**Arabidopsis thaliana At5g51220 Uncharacterized protein At5g51220**

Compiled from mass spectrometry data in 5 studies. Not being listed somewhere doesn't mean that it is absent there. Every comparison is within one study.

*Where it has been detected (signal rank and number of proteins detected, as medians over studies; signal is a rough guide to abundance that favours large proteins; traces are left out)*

- root: no. 2400 of 6600 (3 studies, 480 to 3300)

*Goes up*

- ciaf1-1 mutant vs wild type Col-0 [leaves of mature rosette of Arabidopsis thaliana]: 1.4x (n=2)
- gun1-101 clpc1 double mutant (20 days) vs wild type (11 days) [seedlings of Arabidopsis thaliana Col-0]: quantified only in gun1 clpc1 double (n=3)